NCU03935 (Homoserine dehydrogenase), Neurospora crassa [Q7RZC2]

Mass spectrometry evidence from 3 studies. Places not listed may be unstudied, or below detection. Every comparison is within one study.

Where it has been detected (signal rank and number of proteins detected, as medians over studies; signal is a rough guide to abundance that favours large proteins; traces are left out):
cultured cells  #290 of 3200 (2 studies, 220 to 360)
mycelium  #400 of 3600 (1 study)
conidia  #810 of 3600 (1 study)